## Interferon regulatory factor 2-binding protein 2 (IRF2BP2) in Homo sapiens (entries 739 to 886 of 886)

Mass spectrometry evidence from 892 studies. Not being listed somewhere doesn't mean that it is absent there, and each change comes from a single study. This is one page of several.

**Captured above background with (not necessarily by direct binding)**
• probe-labelling pull-downs from human HEK293 MSR cells | 10 uM Rabazi probe vs 10 uM rabeprazole without azide | 11× (n=3)
• anti-FLAG pull-downs from human HEK293T cells | FLAG-SCRIB pull-down vs control pull-down | 4000× (n=9)
• streptavidin pull-downs of biotinylated proteins from human HEK293T cells | C-terminal BirA-PAX3-FOXO1 proximity labelling vs BirA alone | 3× (n=4)
• streptavidin pull-downs from human HEK293T (Flp-In T-REx 293) cells with tetracycline-induced expression of the biotin ligase BirA*, grown with biotin | PSMA4-BirA* pull-down vs BirA* alone | 3.4× (n=4)
• streptavidin pull-downs of biotinylated proteins from human HEK293T cells expressing BioID-Myc constructs | BioID-Myc-EYA4 pull-down vs BioID-Myc alone | 3.5× (n=4)
• BioID streptavidin pull-downs from human HEK293T cells | TRMT112-BirA* pull-down vs BirA* alone | 6× (n=5)
• BioID streptavidin pull-downs from human HEK293T cells | TRMT112-BirA* pull-down vs eGFP-BirA* | 3.2× (n=5)
• streptavidin pull-downs of biotinylated proteins from human HEK293T cells expressing miniTurbo fusions | MAFG miniTurbo pull-down (DMSO) vs NLS-miniTurbo control | 64× (n=2)
• streptavidin pull-downs of biotinylated proteins from human HEK293T cells expressing miniTurbo fusions | ZNF746 miniTurbo pull-down (DMSO) vs NLS-miniTurbo control | quantified only in ZNF746 DMSO (n=3)
• anti-FLAG pull-downs from human HEK293T cells | NUDT5 Y74F-3xFlag pull-down vs untagged control pull-down | 2× (n=3, technical repeats)
• ChIP pull-downs of crosslinked chromatin from human Jurkat cells | MYB ChIP vs IgG ChIP, both dTAG-treated | 3.9× (n=4)
• RIME pull-downs from human LNCaP prostate cancer cells | ARNTL pull-down vs IgG, cells in FBS | 2.8× (n=4)
• RIME pull-downs from human LNCaP prostate cancer cells | ARNTL pull-down vs IgG, cells treated with enzalutamide for 48 h | 3.2× (n=4)
• RIME pull-downs from human MCF-7 cells | TRIM24 pull-down vs IgG | quantified only in MCF-7 TRIM24 (n=4)
• neutravidin pull-downs of biotinylated proteins from human NB4 cells expressing BirA ligase | C/EBPα p42-BirA vs BirA alone | 8.5× (n=8)
• neutravidin pull-downs of biotinylated proteins from human NB4 cells expressing BirA ligase | C/EBPα p30-BirA vs BirA alone | 5.3× (n=4)
• immunoprecipitates from human TEX cells | anti-CDK8 pull-down vs control IgG | quantified only in CDK8 DMSO (n=3)
• anti-FLAG pull-downs from human THP-1 cells expressing FLAG-HA-tagged proteins | FLAG-HA-IRF2BP2 pull-down vs FLAG-HA-GFP pull-down | 1600× (n=4)
• immunoprecipitates from human U2OS cells | anti-SUMO2/3 IP vs control IgG IP, in wild-type cells | quantified only in WT SUMO2/3 IP (n=3)
• streptavidin pull-downs from human U2OS Flp-In T-REx cells expressing TurboID fusions, induced with tetracycline for 24 h | TurboID-TAp53β pull-down vs TurboID alone | 10× (n=3)
• streptavidin pull-downs from human U2OS Flp-In T-REx cells expressing TurboID fusions, induced with tetracycline for 24 h | TurboID-TAp53γ pull-down vs TurboID alone | 4× (n=3)
• streptavidin pull-downs from human U2OS Flp-In T-REx cells expressing TurboID fusions, induced with tetracycline for 24 h | TurboID-Δ133p53α pull-down vs TurboID alone | 5.1× (n=3)
• streptavidin pull-downs from human U2OS Flp-In T-REx cells expressing TurboID fusions, induced with tetracycline for 24 h | TurboID-Δ133p53β pull-down vs TurboID alone | 6.5× (n=3)
• streptavidin pull-downs from human U2OS Flp-In T-REx cells expressing TurboID fusions, induced with tetracycline for 24 h | TurboID-Δ40p53α pull-down vs TurboID alone | 8× (n=3)
• immunoprecipitates from human U2OS cells | MCL1 pull-down vs control IgG, in control siRNA cells | quantified only in MCL1 IP, control siRNA (n=3)
• immunoprecipitates from human U2OS cells | MCL1 pull-down vs control IgG, in HUWE1 siRNA cells | quantified only in MCL1 IP, HUWE1 knockdown (n=3)
• anti-ARID1A co-immunoprecipitations from human UROtsa urothelial cells | ARID1A antibody pull-down vs IgG control | 34× (n=3)
• RIME chromatin pull-downs from human VCaP cells | SUMO2/3 pull-down vs IgG control pull-down, vehicle-treated | quantified only in SUMO DMSO vehicle (n=3)
• RIME chromatin pull-downs from human VCaP cells | AR pull-down vs normal rabbit serum control pull-down, both with DHT for 2 h | quantified only in AR DMSO DHT (n=3)

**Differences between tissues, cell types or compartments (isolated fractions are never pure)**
• Homo sapiens cultured cells | nucleus vs cytoplasm in mock-infected cells | 3.5× lower (n=4)
• Homo sapiens HEK293F cells | nuclear fraction vs cytoplasmic fraction | 6.3× higher (n=4)
• human HEK293T cells expressing cleavable epitope-tagged SEC61b | microsomes vs cell lysate | 1.9× lower (n=3)
• Homo sapiens | HepG2 cells vs PH5CH hepatocytes | 2.5× higher (n=3)
• Homo sapiens | HUVECs vs iPSCs | 5.1× higher (n=3)
• Homo sapiens | KURAMOCHI vs CAOV3 cells | 1.9× higher (n=6)
• Homo sapiens | low-density vs normal-density neutrophils, both from G-CSF-treated donors | 10× higher (n=6)
• Homo sapiens | low-density vs normal-density neutrophils, both after surgery | 13× higher (n=4)
• Homo sapiens | monocytes vs CD8+ T cells | 1.8× higher (n=4)
• human neural stem cells | nucleus vs cytosol | 1.6× lower (n=4)
• Homo sapiens | PC3 vs 22RV1 cells, both vehicle controls in full medium | 2.9× lower (n=2)
• human SW480 colorectal cancer cells | small membrane-bound remnants vs cell lysate | quantified only in SW480 lysate (n=3)
• human SW620 colorectal cancer cells | small membrane-bound remnants vs cell lysate | quantified only in SW620 lysate (n=3)

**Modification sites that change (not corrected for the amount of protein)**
• S131 phosphorylation (Q7Z5L9): human HaCaT cells | 10% serum (10 min) vs untreated | 1.5× higher (n=4)
• S131 phosphorylation (Q7Z5L9): human pancreatic ductal adenocarcinoma cells | copanlisib plus subasumstat (24 h) vs vehicle control (24 h) | 1.6× higher (n=3)
• S131 phosphorylation (Q7Z5L9): human RPE1 epithelial cells | DYRK1B-SFB overexpression (doxycycline, 36 h) vs DYRK1B control line | 1.6× lower (n=2)
• S131 phosphorylation (Q7Z5L9): human RPE-1 retinal pigment epithelial cells | DYRK1A(WT)-SFB overexpression vs parental | 2.2× lower (n=4)
• S131 phosphorylation (Q7Z5L9): human RPE-1 retinal pigment epithelial cells | kinase-dead DYRK1A(K188R)-SFB vs wild-type DYRK1A-SFB overexpression | 2.7× higher (n=4)
• S175 phosphorylation (Q7Z5L9): human 5637 bladder cancer cells | hypoxia and glucose deprivation vs normoxia and glucose-replete | 2× lower (n=3)
• S175 phosphorylation (Q7Z5L9): human 59M ovarian cancer cells | CT45 siRNA vs control siRNA, untreated | 2.3× lower (n=4)
• S175 phosphorylation (Q7Z5L9): human 59M ovarian cancer cells | CT45 siRNA vs control siRNA, carboplatin | 2× lower (n=4)
• S175 phosphorylation (Q7Z5L9): human BL-2 Burkitt lymphoma cells | 30 min anti-IgM stimulation vs unstimulated, both with DMSO solvent | 1.3× lower (n=2)
• S175 phosphorylation (Q7Z5L9): human HCT116 cells | Salmonella infection (30 min) vs uninfected | 1.8× lower (n=3)
• S175 phosphorylation (Q7Z5L9): human foreskin fibroblast HFF-1 cells | monkeypox virus infection (24 h) vs mock | 1.9× lower (n=5)
• S175 phosphorylation (Q7Z5L9): human PANC-1 pancreatic carcinoma cells | vvDD-IL2 vaccinia virus infection vs mock | 1.6× lower (n=4)
• S175 phosphorylation (Q7Z5L9): human retinal pigment epithelial cells | USP7 inhibitor (2 h) vs untreated | 1.6× lower (n=3)
• S175 phosphorylation (Q7Z5L9): human retinal pigment epithelial cells | USP7 inhibitor (4 h) vs untreated | 1.7× lower (n=2)
• S175 phosphorylation (Q7Z5L9): human RPE-1 retinal pigment epithelial cells | DYRK1A(WT)-SFB overexpression vs parental | 1.4× lower (n=4)
• S175 phosphorylation (Q7Z5L9): differentiated human SGBS adipocytes at day 12 vs human SGBS preadipocytes | differentiated adipocytes (solvent) vs preadipocytes | 1.9× lower (n=4)
• S175 phosphorylation (Q7Z5L9): human skin-derived mast cells cultured from skin | SCF (8 min) vs untreated | 1.8× lower (n=3)
• S175 phosphorylation (Q7Z5L9): human skin-derived mast cells cultured from skin | SCF (30 min) vs untreated | 2.4× lower (n=3)
• S175 phosphorylation (Q7Z5L9): human skin-derived mast cells cultured from foreskin tissue | SCF (8 min) vs untreated | 1.8× lower (n=3)
• S175 phosphorylation (Q7Z5L9): human skin-derived mast cells cultured from foreskin tissue | SCF (30 min) vs untreated | 2.4× lower (n=3)
• S175 phosphorylation (Q7Z5L9): human pluripotent stem cells differentiating into cerebral organoids | 8 days vs 0 min of differentiation | 1.9× higher (n=4)
• S175 phosphorylation (Q7Z5L9): human SW837 colorectal cancer cells | MRTX1257 (72 h) vs DMSO | 1.6× higher (n=4)
• S175 phosphorylation (Q7Z5L9): human T24 bladder cancer cells | hypoxia and glucose deprivation vs normoxia and glucose-replete | 1.9× lower (n=3)
• S175 phosphorylation (Q7Z5L9): CMAS knockout THP-1 macrophages stimulated with LPS | lipid-tethered Siglec-9 glycopolypeptide vs vehicle, both with LPS for 5 min | 1.4× lower (n=3)
• S240 phosphorylation (Q7Z5L9): human 5637 bladder cancer cells | hypoxia and glucose deprivation vs normoxia and glucose-replete | 3.1× lower (n=3)
• S240 phosphorylation (Q7Z5L9): human BL-2 Burkitt lymphoma cells | 30 min anti-IgM stimulation vs unstimulated, both with DMSO solvent | 2.2× higher (n=2)
• S240 phosphorylation (Q7Z5L9): human cardiac myocytes (HCM) in culture | 10% serum (10 min) vs untreated | 1.6× higher (n=4)
• S240 phosphorylation (Q7Z5L9): human DLD-1 cells | 10% serum (10 min) vs untreated | 2.2× higher (n=4)
• S240 phosphorylation (Q7Z5L9): human HaCaT cells | 10% serum (10 min) vs untreated | 2.5× higher (n=4)
• S240 phosphorylation (Q7Z5L9): human Jurkat T cells | activation for 15 min vs unstimulated | 4.1× higher (n=3)
• S240 phosphorylation (Q7Z5L9): human MIA PaCa-2 cells | 10% serum (10 min) vs untreated | 1.5× higher (n=4)
• S240 phosphorylation (Q7Z5L9): human ML-1 cells | 10% serum (10 min) vs untreated | 2.1× higher (n=4)
• S240 phosphorylation (Q7Z5L9): human PANC-1 pancreatic carcinoma cells | vvDD-IL2 vaccinia virus infection vs mock | 1.8× lower (n=4)
• S240 phosphorylation (Q7Z5L9): human retinal pigment epithelial cells | okadaic acid vs untreated | 2.5× higher (n=3)
• S240 phosphorylation (Q7Z5L9): human RPE1 epithelial cells | DYRK1B-SFB overexpression (doxycycline, 36 h) vs DYRK1B control line | 2× higher (n=2)
• S240 phosphorylation (Q7Z5L9): human RPE-1 retinal pigment epithelial cells | DYRK1A(WT)-SFB overexpression vs parental | 1.5× lower (n=4)
• S240 phosphorylation (Q7Z5L9): human RPE-1 retinal pigment epithelial cells | kinase-dead DYRK1A(K188R)-SFB vs wild-type DYRK1A-SFB overexpression | 1.3× higher (n=4)
• S240 phosphorylation (Q7Z5L9): human skin-derived mast cells cultured from skin | SCF (8 min) vs untreated | 3.6× higher (n=3)
• S240 phosphorylation (Q7Z5L9): human skin-derived mast cells cultured from skin | SCF (30 min) vs untreated | 2.7× higher (n=3)
• S240 phosphorylation (Q7Z5L9): human skin-derived mast cells cultured from foreskin tissue | SCF (8 min) vs untreated | 3.6× higher (n=3)
• S240 phosphorylation (Q7Z5L9): human skin-derived mast cells cultured from foreskin tissue | SCF (30 min) vs untreated | 2.7× higher (n=3)
• S240 phosphorylation (Q7Z5L9): human pluripotent stem cells differentiating into cerebral organoids | 8 days vs 0 min of differentiation | 1.9× higher (n=4)
• S240 phosphorylation (Q7Z5L9): human SW-480 colorectal adenocarcinoma cells | LB-100 (4 µM, 12 h) vs untreated | 1.9× higher (n=4)
• S240 phosphorylation (Q7Z5L9): human SW837 colorectal cancer cells | MRTX1257 (72 h) vs DMSO | 1.5× higher (n=4)
• S243 phosphorylation (Q7Z5L9): human retinal pigment epithelial cells | USP7 inhibitor (2 h) vs untreated | 1.5× higher (n=3)
• S243 phosphorylation (Q7Z5L9): human retinal pigment epithelial cells | USP7 inhibitor (4 h) vs untreated | 1.6× higher (n=2)
• S243 phosphorylation (Q7Z5L9): human retinal pigment epithelial cells | okadaic acid vs untreated | 5.7× higher (n=3)
• S290 phosphorylation (Q7Z5L9): human RPE-1 retinal pigment epithelial cells | DYRK1A(WT)-SFB overexpression vs parental | 1.9× lower (n=4)
• S318 phosphorylation (Q7Z5L9): human BL-2 Burkitt lymphoma cells | 30 min anti-IgM stimulation vs unstimulated, both with DMSO solvent | 2.3× lower (n=2)
• S318 phosphorylation (Q7Z5L9): human cardiac myocytes (HCM) in culture | 10% serum (10 min) vs untreated | 3.2× lower (n=4)
• S318 phosphorylation (Q7Z5L9): human MIA PaCa-2 cells | 10% serum (10 min) vs untreated | 4× lower (n=4)
• S318 phosphorylation (Q7Z5L9): human ML-1 cells | 10% serum (10 min) vs untreated | 13× higher (n=4)
• S318 phosphorylation (Q7Z5L9): human OVCAR5 ovarian cancer cells | cisplatin for 24 h vs untreated, V5-CT45 cells | 2.8× lower (n=4)
• S318 phosphorylation (Q7Z5L9): human retinal pigment epithelial cells | okadaic acid vs untreated | 1.4× higher (n=3)
• S318 phosphorylation (Q7Z5L9): human RPE1 epithelial cells | DYRK1B-SFB overexpression (doxycycline, 36 h) vs DYRK1B control line | 1.3× lower (n=2)
• S360 phosphorylation (Q7Z5L9): human 59M ovarian cancer cells | CT45 siRNA vs control siRNA, untreated | 1.8× lower (n=4)
• S360 phosphorylation (Q7Z5L9): left ventricle myocardium of adult humans | advanced heart failure vs non-failing control | 1.8× higher (n=8)
• S360 phosphorylation (Q7Z5L9): human OVCAR5 ovarian cancer cells | cisplatin for 24 h vs untreated, V5 control cells | 2.3× higher (n=4)
• S360 phosphorylation (Q7Z5L9): human retinal pigment epithelial cells | okadaic acid vs untreated | 1.3× lower (n=3)
• S360 phosphorylation (Q7Z5L9): human RPE-1 retinal pigment epithelial cells | DYRK1A(WT)-SFB overexpression vs parental | 1.5× lower (n=4)
• S360 phosphorylation (Q7Z5L9): differentiated human SGBS adipocytes at day 12 vs human SGBS preadipocytes | differentiated adipocytes (solvent) vs preadipocytes | 2.2× lower (n=4)
• S360 phosphorylation (Q7Z5L9): human pluripotent stem cells differentiating into cerebral organoids | 8 days vs 0 min of differentiation | 2× higher (n=4)
• S360 phosphorylation (Q7Z5L9): human SW837 colorectal cancer cells | MRTX1257 (72 h) vs DMSO | 1.7× higher (n=4)
• S399 phosphorylation (Q7Z5L9): human BT-474 cells | 10% serum (10 min) vs untreated | 2.4× lower (n=4)
• S406 phosphorylation (Q7Z5L9): differentiated human SGBS adipocytes at day 12 | 2 µM rosiglitazone vs solvent control | quantified only in rosiglitazone (n=4)
• S406 phosphorylation (Q7Z5L9): differentiated human SGBS adipocytes at day 12 vs human SGBS preadipocytes | differentiated adipocytes (solvent) vs preadipocytes | quantified only in preadipocytes (n=4)
• S455 phosphorylation (Q7Z5L9): human RPE-1 retinal pigment epithelial cells | DYRK1A(WT)-SFB overexpression vs parental | 1.9× lower (n=4)
• S455 phosphorylation (Q7Z5L9): human skin-derived mast cells cultured from skin | SCF (8 min) vs untreated | 2.9× higher (n=3)
• S455 phosphorylation (Q7Z5L9): human skin-derived mast cells cultured from skin | SCF (30 min) vs untreated | 2.2× higher (n=3)
• S455 phosphorylation (Q7Z5L9): human skin-derived mast cells cultured from foreskin tissue | SCF (8 min) vs untreated | 2.9× higher (n=3)
• S455 phosphorylation (Q7Z5L9): human skin-derived mast cells cultured from foreskin tissue | SCF (30 min) vs untreated | 2.2× higher (n=3)
• S457 phosphorylation (Q7Z5L9): human 5637 bladder cancer cells | hypoxia and glucose deprivation vs normoxia and glucose-replete | quantified only in 5637 normoxia (n=3)
• S457 phosphorylation (Q7Z5L9): human BL-2 Burkitt lymphoma cells | 30 min anti-IgM stimulation vs unstimulated, both with DMSO solvent | 1.6× lower (n=2)
• S457 phosphorylation (Q7Z5L9): human cardiac myocytes (HCM) in culture | 10% serum (10 min) vs untreated | 1.8× lower (n=4)
• S457 phosphorylation (Q7Z5L9): human NCI-H358 lung cancer cells | MRTX1257 (24 h) vs DMSO | 1.6× higher (n=4)
• S457 phosphorylation (Q7Z5L9): human HCT116 cells | Salmonella infection (30 min) vs uninfected | 1.8× lower (n=3)
• S457 phosphorylation (Q7Z5L9): human HCT116 cells | Salmonella infection for 2 h vs 30 min | 1.6× higher (n=3)
• S457 phosphorylation (Q7Z5L9): human foreskin fibroblast HFF-1 cells | monkeypox virus infection (24 h) vs mock | 5.1× lower (n=5)
• S457 phosphorylation (Q7Z5L9): human MDA-MB-231 breast cancer cells | 500 nM HSND80 (24 h) vs DMSO | 3× higher (n=4)
• S457 phosphorylation (Q7Z5L9): human OE19 oesophageal adenocarcinoma cells | lapatinib (24 h) vs DMSO | 1.9× higher (n=3)
• S457 phosphorylation (Q7Z5L9): differentiated human SGBS adipocytes at day 12 vs human SGBS preadipocytes | differentiated adipocytes (solvent) vs preadipocytes | 1.6× lower (n=4)
• S457 phosphorylation (Q7Z5L9): human SW-480 colorectal adenocarcinoma cells | LB-100 (4 µM, 12 h) vs untreated | 2.5× lower (n=4)
• S457 phosphorylation (Q7Z5L9): human SW837 colorectal cancer cells | MRTX1257 (24 h) vs DMSO | 1.4× higher (n=4)
• S457 phosphorylation (Q7Z5L9): human SW837 colorectal cancer cells | MRTX1257 (72 h) vs DMSO | 1.7× higher (n=4)
• S460 phosphorylation (Q7Z5L9): human 5637 bladder cancer cells | hypoxia and glucose deprivation vs normoxia and glucose-replete | 2.8× lower (n=3)
• S460 phosphorylation (Q7Z5L9): human BL-2 Burkitt lymphoma cells | 30 min anti-IgM stimulation vs unstimulated, both with DMSO solvent | 1.3× lower (n=2)
• S460 phosphorylation (Q7Z5L9): human cardiac myocytes (HCM) in culture | 10% serum (10 min) vs untreated | 1.5× lower (n=4)
• S460 phosphorylation (Q7Z5L9): human HCT116 cells | Salmonella infection (30 min) vs uninfected | 1.7× lower (n=3)
• S460 phosphorylation (Q7Z5L9): human foreskin fibroblast HFF-1 cells | monkeypox virus infection (24 h) vs mock | 2× lower (n=5)
• S460 phosphorylation (Q7Z5L9): human MIA PaCa-2 pancreatic cancer cells | MRTX1257 (24 h) vs DMSO | 1.3× lower (n=4)
• S460 phosphorylation (Q7Z5L9): human RPE-1 retinal pigment epithelial cells | DYRK1A(WT)-SFB overexpression vs parental | 1.5× lower (n=4)
• S460 phosphorylation (Q7Z5L9): differentiated human SGBS adipocytes at day 12 vs human SGBS preadipocytes | differentiated adipocytes (solvent) vs preadipocytes | 1.6× lower (n=4)
• S460 phosphorylation (Q7Z5L9): human pluripotent stem cells differentiating into cerebral organoids | 8 days vs 0 min of differentiation | 1.4× higher (n=4)
• S460 phosphorylation (Q7Z5L9): human SW-480 colorectal adenocarcinoma cells | LB-100 (4 µM, 12 h) vs untreated | 1.7× lower (n=4)
• S460 phosphorylation (Q7Z5L9): human SW837 colorectal cancer cells | MRTX1257 (72 h) vs DMSO | 1.6× higher (n=4)
• S462 phosphorylation (Q7Z5L9): human RPE-1 retinal pigment epithelial cells | DYRK1A(WT)-SFB overexpression vs parental | 6.2× lower (n=4)
• S462 phosphorylation (Q7Z5L9): human RPE-1 retinal pigment epithelial cells | kinase-dead DYRK1A(K188R)-SFB vs wild-type DYRK1A-SFB overexpression | 7.3× higher (n=4)
• S462 phosphorylation (Q7Z5L9): differentiated human SGBS adipocytes at day 12 vs human SGBS preadipocytes | differentiated adipocytes (solvent) vs preadipocytes | 2.3× lower (n=4)
• S463 phosphorylation (Q7Z5L9): human NCI-H358 lung cancer cells | MRTX1257 (24 h) vs DMSO | 1.8× higher (n=4)
• S71 phosphorylation (Q7Z5L9): human 5637 bladder cancer cells | hypoxia and glucose deprivation vs normoxia and glucose-replete | 2.5× lower (n=3)
• S71 phosphorylation (Q7Z5L9): human PANC-1 pancreatic carcinoma cells | vvDD-IL2 vaccinia virus infection vs mock | 1.4× lower (n=4)
• S71 phosphorylation (Q7Z5L9): differentiated human SGBS adipocytes at day 12 vs human SGBS preadipocytes | differentiated adipocytes (solvent) vs preadipocytes | 5.8× lower (n=4)
• T197 phosphorylation (Q7Z5L9): human HepG2 cells | 10% serum (10 min) vs untreated | 4.2× lower (n=4)
• T197 phosphorylation (Q7Z5L9): human ML-1 cells | 10% serum (10 min) vs untreated | 13× lower (n=4)
• T392 phosphorylation (Q7Z5L9): human HaCaT cells | 10% serum (10 min) vs untreated | 130× higher (n=4)
• T404 phosphorylation (Q7Z5L9): human HaCaT cells | 10% serum (10 min) vs untreated | 60× higher (n=4)